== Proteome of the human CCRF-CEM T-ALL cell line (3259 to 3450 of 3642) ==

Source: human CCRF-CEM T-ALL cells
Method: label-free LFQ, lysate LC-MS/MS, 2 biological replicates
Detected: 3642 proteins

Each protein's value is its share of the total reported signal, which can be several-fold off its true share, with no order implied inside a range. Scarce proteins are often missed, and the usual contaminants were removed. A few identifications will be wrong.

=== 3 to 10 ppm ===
ABHD12
ACOT8
ACSF3
AGAP2
AP1G2
APOL3
APOOL
ARL2
ARMCX3
ARPP21
ASPSCR1
ATF7
BAK1
BCR
C11orf68
CAMK1D/CAMK1
CCNB2
CCND3/CCND2/CCND1
CCS
CDC16
CDH2
CEBPB
CHD8
CHMP7
CHP1
CIZ1
CLPTM1L
COMMD9
CTSH
CUEDC2
CWC27
CYFIP1
DCAKD
DDX55
DGUOK
DIS3L2
DLGAP4
DNAJB14
DOCK10
EIF4ENIF1
ELOVL1
EP300
EPHB6
ERCC5
EXOC1
EXOC3
EXOC6
EYA3
F11R
FAM91A1
FCF1
FECH
FHL1
FNBP4
FNTB
FOXRED1
FTH1
GCAT
GINS2
GLTP
GNPAT
GOLGA2
GPA33
GPN3
GTF2H2C/GTF2H2
GTF3C2
GTPBP10
GTSE1
HARS2
HDDC2
HECTD3
IFT27
IMP4
INTS2
IRAK4
IRF2
IRF2BPL
KANSL3
KATNA1/KATNAL1
KIAA2013
LGALS8
LMF2
LRRFIP2
LTN1
LUZP1
LYPLAL1
MAP3K7
MAP4K1
MARS2
METTL13
MGME1
MIOS
MON2
MPHOSPH8
MRM3
MRPL10
MRPS26
MRPS6
MSH3
MT2A/MT1M/MT1X/…
MTMR1
MVB12A
MYCBP2
NBEAL2
NDUFC2/NDUFC2-KCTD14
NHEJ1
NMI
NOL8
NUDT8
NXT1
OCC1
OIP5
OXA1L
PANK4
PARG
PBX2/PBX1/PBX3/…
PCYOX1
PDLIM5
PDP1
PDPK1/PDPK2P
PHF10
PMM2
PNKP
POLR1H
POM121
PPOX
PPP4R3B
PRKAR1B
PTER
RABEP2
RABGAP1L
RABGEF1
RABGGTA
RABL6
RBCK1
RBM5
RCHY1
RFT1
RFXAP
RMI2
RNF7
RPS19BP1
SDAD1
SDF2
SFXN2
SHOC2
SIGMAR1
SLBP
SLC19A1
SLC25A22/SLC25A18
SP3
SPOUT1
STAM2
STX18
SURF2
SVIP
SYF2
TAP2
TASOR
TBC1D24
TEX264
THADA
THNSL1
TIMM21
TMED3
TMIGD2
TOR1AIP2
TRAFD1
TRAPPC11
TSEN34
TTI2
TUT1
TUT7
TWF1
UBE2E2
UBE2H
UCKL1
UNG
VPS51
WASHC5
WDR64
WDR89
WRNIP1
XPO6
YBX2
YOD1
ZFAND6
ZMAT2
ZMIZ1/ZMIZ2
ZNF22/ZNF227
ZNF280C/ZNF280D/ZNF280B
ZNG1A/ZNG1B/ZNG1E/…